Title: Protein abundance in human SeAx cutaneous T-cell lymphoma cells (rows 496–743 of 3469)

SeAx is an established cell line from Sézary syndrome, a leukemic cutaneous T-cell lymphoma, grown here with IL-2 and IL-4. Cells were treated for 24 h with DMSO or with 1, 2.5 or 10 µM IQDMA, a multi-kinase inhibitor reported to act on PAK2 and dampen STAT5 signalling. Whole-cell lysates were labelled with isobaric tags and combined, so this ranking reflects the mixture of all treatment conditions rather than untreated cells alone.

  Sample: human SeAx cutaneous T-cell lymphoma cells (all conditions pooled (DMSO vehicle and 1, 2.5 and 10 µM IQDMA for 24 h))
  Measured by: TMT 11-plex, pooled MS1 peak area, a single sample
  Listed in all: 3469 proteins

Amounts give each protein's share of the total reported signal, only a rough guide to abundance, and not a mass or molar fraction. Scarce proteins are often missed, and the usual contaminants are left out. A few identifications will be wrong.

rank	gene_name	accession	name	share (%)
496	CTPS1	P17812	CTP synthase 1	0.029
497	CHD4	Q14839	Chromodomain-helicase-DNA-binding protein 4	0.029
498	ETFA	P13804	Electron transfer flavoprotein subunit alpha, mitochondrial	0.029
499	RBM14	Q96PK6	RNA-binding protein 14	0.028
500	PSME3	P61289	Proteasome activator complex subunit 3	0.028
501	SDHA	P31040	Succinate dehydrogenase [ubiquinone] flavoprotein subunit, mitochondrial	0.028
502	PYCR2	Q96C36	Pyrroline-5-carboxylate reductase 2	0.028
503	PTGES3	Q15185	Prostaglandin E synthase 3	0.028
504	PAK2	Q13177	Serine/threonine-protein kinase PAK 2	0.028
505	MTPN	P58546	Myotrophin	0.028
506	SH3BGRL	O75368	Adapter SH3BGRL	0.028
507	ACIN1	Q9UKV3	Apoptotic chromatin condensation inducer in the nucleus	0.028
508	NCAPD2	Q15021	Condensin complex subunit 1	0.028
509	G3BP1	Q13283	Ras GTPase-activating protein-binding protein 1	0.028
510	PNPT1	Q8TCS8	Polyribonucleotide nucleotidyltransferase 1, mitochondrial	0.028
511	GOT2	P00505	Aspartate aminotransferase, mitochondrial	0.028
512	EIF3G	O75821	Eukaryotic translation initiation factor 3 subunit G	0.028
513	RPL32	P62910	Large ribosomal subunit protein eL32	0.027
514	PSMA1	P25786	Proteasome subunit alpha type-1	0.027
515	DDX46	Q7L014	Probable ATP-dependent RNA helicase DDX46	0.027
516	PSMD6	Q15008	26S proteasome non-ATPase regulatory subunit 6	0.027
517	ETFB	P38117	Electron transfer flavoprotein subunit beta	0.027
518	RPL29	P47914	Large ribosomal subunit protein eL29	0.027
519	SNRPN	P63162	Small nuclear ribonucleoprotein-associated protein N	0.027
520	SNRPB	P14678	Small nuclear ribonucleoprotein-associated proteins B and B'	0.027
521	ATP1A1	P05023	Sodium/potassium-transporting ATPase subunit alpha-1	0.027
522	MAP4	P27816	Microtubule-associated protein 4	0.027
523	ALDOC	P09972	Fructose-bisphosphate aldolase C	0.027
524	FKBP11	Q9NYL4	Peptidyl-prolyl cis-trans isomerase FKBP11	0.027
525	DEK	P35659	Protein DEK	0.027
526	PSMA2	P25787	Proteasome subunit alpha type-2	0.027
527	FKBP5	Q13451	Peptidyl-prolyl cis-trans isomerase FKBP5	0.027
528	NSFL1C	Q9UNZ2	NSFL1 cofactor p47	0.026
529	PSMA4	P25789	Proteasome subunit alpha type-4	0.026
530	AP2B1	P63010	AP-2 complex subunit beta	0.026
531	EIF3J	O75822	Eukaryotic translation initiation factor 3 subunit J	0.026
532	NUTF2	P61970	Nuclear transport factor 2	0.026
533	APEX1	P27695	DNA repair nuclease/redox regulator APEX1	0.026
534	PSMD14	O00487	26S proteasome non-ATPase regulatory subunit 14	0.026
535	COX5A	P20674	Cytochrome c oxidase subunit 5A, mitochondrial	0.026
536	G6PD	P11413	Glucose-6-phosphate 1-dehydrogenase	0.026
537	TOMM70	O94826	Mitochondrial import receptor subunit TOM70	0.026
538	API5	Q9BZZ5	Apoptosis inhibitor 5	0.026
539	NOP2	P46087	28S rRNA (cytosine(4447)-C(5))-methyltransferase	0.026
540	YWHAH	Q04917	14-3-3 protein eta	0.026
541	ETF1	P62495	Eukaryotic peptide chain release factor subunit 1	0.025
542	DUT	P33316	Deoxyuridine 5'-triphosphate nucleotidohydrolase, mitochondrial	0.025
543	PSMC6	P62333	26S proteasome regulatory subunit 10B	0.025
544	THRAP3	Q9Y2W1	Thyroid hormone receptor-associated protein 3	0.025
545	EIF3H	O15372	Eukaryotic translation initiation factor 3 subunit H	0.025
546	ARPC2	O15144	Actin-related protein 2/3 complex subunit 2	0.025
547	RTRAF	Q9Y224	RNA transcription, translation and transport factor protein	0.025
548	SARS1	P49591	Serine--tRNA ligase, cytoplasmic	0.025
549	NUDT21	O43809	Cleavage and polyadenylation specificity factor subunit 5	0.025
550	RBM39	Q14498	RNA-binding protein 39	0.024
551	RCSD1	Q6JBY9	CapZ-interacting protein	0.024
552	RAD23B	P54727	UV excision repair protein RAD23 homolog B	0.024
553	U2AF2	P26368	Splicing factor U2AF 65 kDa subunit	0.024
554	SRSF7	Q16629	Serine/arginine-rich splicing factor 7	0.024
555	GTF2I	P78347	General transcription factor II-I	0.024
556	FLOT1	O75955	Flotillin-1	0.024
557	ADSS2	P30520	Adenylosuccinate synthetase isozyme 2	0.024
558	GBE1	Q04446	1,4-alpha-glucan-branching enzyme	0.024
559	HEXB	P07686	Beta-hexosaminidase subunit beta	0.024
560	SNRNP70	P08621	U1 small nuclear ribonucleoprotein 70 kDa	0.024
561	EIF5B	O60841	Eukaryotic translation initiation factor 5B	0.023
562	EIF2S1	P05198	Eukaryotic translation initiation factor 2 subunit 1	0.023
563	USP14	P54578	Ubiquitin carboxyl-terminal hydrolase 14	0.023
564	OLA1	Q9NTK5	Obg-like ATPase 1	0.023
565	MARS1	P56192	Methionine--tRNA ligase, cytoplasmic	0.023
566	ADH5	P11766	Alcohol dehydrogenase class-3	0.023
567	UPF1	Q92900	Regulator of nonsense transcripts 1	0.023
568	NUP210	Q8TEM1	Nuclear pore membrane glycoprotein 210	0.023
569	UBE2I	P63279	SUMO-conjugating enzyme UBC9	0.023
570	HMGA1	P17096	High mobility group protein HMG-I/HMG-Y	0.023
571	PFDN6	O15212	Prefoldin subunit 6	0.023
572	HCFC1	P51610	Host cell factor 1	0.023
573	PSMB1	P20618	Proteasome subunit beta type-1	0.023
574	TAP2	Q03519	Antigen peptide transporter 2	0.023
575	AKR1A1	P14550	Aldo-keto reductase family 1 member A1	0.023
576	PDCD5	O14737	Programmed cell death protein 5	0.023
577	COX4I1	P13073	Cytochrome c oxidase subunit 4 isoform 1, mitochondrial	0.023
578	FXR1	P51114	RNA-binding protein FXR1	0.023
579	RTCB	Q9Y3I0	RNA-splicing ligase RtcB homolog	0.023
580	BZW1	Q7L1Q6	eIF5-mimic protein 2	0.023
581	GET3	O43681	ATPase GET3	0.022
582	NFKB2	Q00653	Nuclear factor NF-kappa-B p100 subunit	0.022
583	CNN2	Q99439	Calponin-2	0.022
584	PRKAR1A	P10644	cAMP-dependent protein kinase type I-alpha regulatory subunit	0.022
585	ELOC	Q15369	Elongin-C	0.022
586	ATP6V1A	P38606	V-type proton ATPase catalytic subunit A	0.022
587	EIF3D	O15371	Eukaryotic translation initiation factor 3 subunit D	0.022
588	BSG	P35613	Basigin	0.022
589	EIF2S2	P20042	Eukaryotic translation initiation factor 2 subunit 2	0.022
590	SLC2A1	P11166	Solute carrier family 2, facilitated glucose transporter member 1	0.022
591	SRRM2	Q9UQ35	Serine/arginine repetitive matrix protein 2	0.022
592	ATP5PO	P48047	ATP synthase peripheral stalk subunit OSCP, mitochondrial	0.022
593	DNAJC7	Q99615	DnaJ homolog subfamily C member 7	0.022
594	SRI	P30626	Sorcin	0.022
595	DKC1	O60832	H/ACA ribonucleoprotein complex subunit DKC1	0.022
596	RBBP4	Q09028	Histone-binding protein RBBP4	0.022
597	CAPN2	P17655	Calpain-2 catalytic subunit	0.022
598	HMGN5	P82970	High mobility group nucleosome-binding domain-containing protein 5	0.022
599	RPL22	P35268	Large ribosomal subunit protein eL22	0.022
600	TYMP	P19971	Thymidine phosphorylase	0.022
601	ATP5F1D	P30049	ATP synthase F(1) complex subunit delta, mitochondrial	0.021
602	ACP1	P24666	Low molecular weight phosphotyrosine protein phosphatase	0.021
603	CTSC	P53634	Dipeptidyl peptidase 1	0.021
604	PPP2CA	P67775	Serine/threonine-protein phosphatase 2A catalytic subunit alpha isoform	0.021
605	LIMA1	Q9UHB6	LIM domain and actin-binding protein 1	0.021
606	XRN2	Q9H0D6	5'-3' exoribonuclease 2	0.021
607	UBAP2L	Q14157	Ubiquitin-associated protein 2-like	0.021
608	TCERG1	O14776	Transcription elongation regulator 1	0.021
609	CBR1	P16152	Carbonyl reductase [NADPH] 1	0.021
610	SERPINB1	P30740	Leukocyte elastase inhibitor	0.021
611	MX1	P20591	Interferon-induced GTP-binding protein Mx1	0.021
612	RRP1B	Q14684	Ribosomal RNA processing protein 1 homolog B	0.021
613	GALNT2	Q10471	Polypeptide N-acetylgalactosaminyltransferase 2	0.021
614	CMAS	Q8NFW8	N-acylneuraminate cytidylyltransferase	0.021
615	LTA4H	P09960	Leukotriene A-4 hydrolase	0.021
616	MSH2	P43246	DNA mismatch repair protein Msh2	0.021
617	TAPBP	O15533	Tapasin	0.021
618	USO1	O60763	General vesicular transport factor p115	0.02
619	GALM	Q96C23	Galactose mutarotase	0.02
620	ATP5F1C	P36542	ATP synthase F(1) complex subunit gamma, mitochondrial	0.02
621	BLVRB	P30043	Flavin reductase (NADPH)	0.02
622	RCC2	Q9P258	Protein RCC2	0.02
623	SNRPD3	P62318	Small nuclear ribonucleoprotein Sm D3	0.02
624	RBM8A	Q9Y5S9	RNA-binding protein 8A	0.02
625	LRRC59	Q96AG4	Leucine-rich repeat-containing protein 59	0.02
626	ALDH18A1	P54886	Delta-1-pyrroline-5-carboxylate synthase	0.02
627	DDOST	P39656	Dolichyl-diphosphooligosaccharide--protein glycosyltransferase 48 kDa subunit	0.02
628	NUP93	Q8N1F7	Nuclear pore complex protein Nup93	0.02
629	EHD1	Q9H4M9	EH domain-containing protein 1	0.02
630	SNRPE	P62304	Small nuclear ribonucleoprotein E	0.02
631	SRP9	P49458	Signal recognition particle 9 kDa protein	0.02
632	PSIP1	O75475	PC4 and SFRS1-interacting protein	0.02
633	SMC4	Q9NTJ3	Structural maintenance of chromosomes protein 4	0.019
634	SNRPD1	P62314	Small nuclear ribonucleoprotein Sm D1	0.019
635	PSMD12	O00232	26S proteasome non-ATPase regulatory subunit 12	0.019
636	OTUB1	Q96FW1	Ubiquitin thioesterase OTUB1	0.019
637	RAB10	P61026	Ras-related protein Rab-10	0.019
638	PREP	P48147	Prolyl endopeptidase	0.019
639	SKP1	P63208	S-phase kinase-associated protein 1	0.019
640	VAPA	Q9P0L0	Vesicle-associated membrane protein-associated protein A	0.019
641	BUB3	O43684	Mitotic checkpoint protein BUB3	0.019
642	BAZ1B	Q9UIG0	Tyrosine-protein kinase BAZ1B	0.019
643	PFDN5	Q99471	Prefoldin subunit 5	0.019
644	COPA	P53621	Coatomer subunit alpha	0.019
645	CNDP2	Q96KP4	Cytosolic non-specific dipeptidase	0.019
646	CCL3	P10147	C-C motif chemokine 3	0.019
647	ACAT2	Q9BWD1	Acetyl-CoA acetyltransferase, cytosolic	0.019
648	HSD17B10	Q99714	3-hydroxyacyl-CoA dehydrogenase type-2	0.019
649	DECR1	Q16698	2,4-dienoyl-CoA reductase [(3E)-enoyl-CoA-producing], mitochondrial	0.019
650	FTSJ3	Q8IY81	pre-rRNA 2'-O-ribose RNA methyltransferase FTSJ3	0.019
651	AIMP1	Q12904	Aminoacyl tRNA synthase complex-interacting multifunctional protein 1	0.019
652	IFI16	Q16666	Gamma-interferon-inducible protein 16	0.019
653	PPP1R12A	O14974	Protein phosphatase 1 regulatory subunit 12A	0.019
654	SMC2	O95347	Structural maintenance of chromosomes protein 2	0.019
655	CNPY2	Q9Y2B0	Protein canopy homolog 2	0.018
656	CAPZA1	P52907	F-actin-capping protein subunit alpha-1	0.018
657	BOLA2	Q9H3K6	BolA-like protein 2	0.018
658	DNAJA1	P31689	DnaJ homolog subfamily A member 1	0.018
659	TTLL12	Q14166	Tubulin--tyrosine ligase-like protein 12	0.018
660	LONP1	P36776	Lon protease homolog, mitochondrial	0.018
661	HLA-DPB1	P04440	HLA class II histocompatibility antigen, DP beta 1 chain	0.018
662	RPA1	P27694	Replication protein A 70 kDa DNA-binding subunit	0.018
663	IPO4	Q8TEX9	Importin-4	0.018
664	KTN1	Q86UP2	Kinectin	0.018
665	ACADM	P11310	Medium-chain specific acyl-CoA dehydrogenase, mitochondrial	0.018
666	PSMB8	P28062	Proteasome subunit beta type-8	0.018
667	TCOF1	Q13428	Treacle protein	0.018
668	EIF3M	Q7L2H7	Eukaryotic translation initiation factor 3 subunit M	0.018
669	EIF2S3	P41091	Eukaryotic translation initiation factor 2 subunit 3	0.018
670	SUGT1	Q9Y2Z0	Protein SGT1 homolog	0.018
671	PPP2R2A	P63151	Serine/threonine-protein phosphatase 2A 55 kDa regulatory subunit B alpha isoform	0.018
672	ATP5PD	O75947	ATP synthase peripheral stalk subunit d, mitochondrial	0.018
673	CSNK2A1	P68400	Casein kinase II subunit alpha	0.018
674	SLC25A5	P05141	ADP/ATP translocase 2	0.018
675	SMARCA5	O60264	SWI/SNF-related matrix-associated actin-dependent regulator of chromatin subfamily A member 5	0.018
676	TAP1	Q03518	Antigen peptide transporter 1	0.017
677	GRPEL1	Q9HAV7	GrpE protein homolog 1, mitochondrial	0.017
678	BCLAF1	Q9NYF8	Bcl-2-associated transcription factor 1	0.017
679	GDI1	P31150	Rab GDP dissociation inhibitor alpha	0.017
680	CAST	P20810	Calpastatin	0.017
681	PSMD8	P48556	26S proteasome non-ATPase regulatory subunit 8	0.017
682	SF3A3	Q12874	Splicing factor 3A subunit 3	0.017
683	TXNL1	O43396	Thioredoxin-like protein 1	0.017
684	MTA2	O94776	Metastasis-associated protein MTA2	0.017
685	LSM8	O95777	U6 snRNA-associated Sm-like protein LSm8	0.017
686	RBM12	Q9NTZ6	RNA-binding protein 12	0.017
687	TNPO1	Q92973	Transportin-1	0.017
688	GLUD1	P00367	Glutamate dehydrogenase 1, mitochondrial	0.017
689	DNMT1	P26358	DNA (cytosine-5)-methyltransferase 1	0.017
690	NAP1L4	Q99733	Nucleosome assembly protein 1-like 4	0.017
691	GSPT1	P15170	Eukaryotic peptide chain release factor GTP-binding subunit ERF3A	0.017
692	CLTA	P09496	Clathrin light chain A	0.017
693	ELOB	Q15370	Elongin-B	0.017
694	CKAP5	Q14008	Cytoskeleton-associated protein 5	0.017
695	SON	P18583	Protein SON	0.017
696	HEATR1	Q9H583	HEAT repeat-containing protein 1	0.017
697	GSTO1	P78417	Glutathione S-transferase omega-1	0.017
698	HSDL2	Q6YN16	Hydroxysteroid dehydrogenase-like protein 2	0.017
699	SART1	O43290	U4/U6.U5 tri-snRNP-associated protein 1	0.017
700	HPRT1	P00492	Hypoxanthine-guanine phosphoribosyltransferase	0.017
701	DDX42	Q86XP3	ATP-dependent RNA helicase DDX42	0.017
702	RPS23	P62266	Small ribosomal subunit protein uS12	0.017
703	EEF1A2	Q05639	Elongation factor 1-alpha 2	0.017
704	COPB1	P53618	Coatomer subunit beta	0.017
705	MYBBP1A	Q9BQG0	Myb-binding protein 1A	0.016
706	MAPK1	P28482	Mitogen-activated protein kinase 1	0.016
707	PSMD7	P51665	26S proteasome non-ATPase regulatory subunit 7	0.016
708	SEPTIN2	Q15019	Septin-2	0.016
709	LETM1	O95202	Mitochondrial proton/calcium exchanger protein	0.016
710	IPO9	Q96P70	Importin-9	0.016
711	EBNA1BP2	Q99848	Probable rRNA-processing protein EBP2	0.016
712	GSR	P00390	Glutathione reductase, mitochondrial	0.016
713	HNRNPUL1	Q9BUJ2	Heterogeneous nuclear ribonucleoprotein U-like protein 1	0.016
714	CD48	P09326	CD48 antigen	0.016
715	NAGK	Q9UJ70	N-acetyl-D-glucosamine kinase	0.016
716	SAP18	O00422	Histone deacetylase complex subunit SAP18	0.016
717	DSTN	P60981	Destrin	0.016
718	UQCRC1	P31930	Cytochrome b-c1 complex subunit 1, mitochondrial	0.016
719	OXCT1	P55809	Succinyl-CoA:3-ketoacid coenzyme A transferase 1, mitochondrial	0.016
720	PDAP1	Q13442	28 kDa heat- and acid-stable phosphoprotein	0.016
721	SPTBN1	Q01082	Spectrin beta chain, non-erythrocytic 1	0.016
722	DCTN2	Q13561	Dynactin subunit 2	0.016
723	TXNRD1	Q16881	Thioredoxin reductase 1, cytoplasmic	0.016
724	FDXR	P22570	NADPH:adrenodoxin oxidoreductase, mitochondrial	0.016
725	STXBP2	Q15833	Syntaxin-binding protein 2	0.016
726	RBM4	Q9BWF3	RNA-binding protein 4	0.016
727	ADSL	P30566	Adenylosuccinate lyase	0.016
728	FAM107B	Q9H098	Protein FAM107B	0.016
729	SMC1A	Q14683	Structural maintenance of chromosomes protein 1A	0.015
730	LSM2	Q9Y333	U6 snRNA-associated Sm-like protein LSm2	0.015
731	ATOX1	O00244	Copper transport protein ATOX1	0.015
732	DOCK2	Q92608	Dedicator of cytokinesis protein 2	0.015
733	EIF3K	Q9UBQ5	Eukaryotic translation initiation factor 3 subunit K	0.015
734	SEC24C	P53992	Protein transport protein Sec24C	0.015
735	SARNP	P82979	SAP domain-containing ribonucleoprotein	0.015
736	ABCF1	Q8NE71	ATP-binding cassette sub-family F member 1	0.015
737	TAF15	Q92804	TATA-binding protein-associated factor 2N	0.015
738	WBP11	Q9Y2W2	WW domain-binding protein 11	0.015
739	ACAA2	P42765	3-ketoacyl-CoA thiolase, mitochondrial	0.015
740	ACTL6A	O96019	Actin-like protein 6A	0.015
741	PITPNB	P48739	Phosphatidylinositol transfer protein beta isoform	0.015
742	GTPBP4	Q9BZE4	GTP-binding protein 4	0.015
743	TRIM25	Q14258	E3 ubiquitin/ISG15 ligase TRIM25	0.015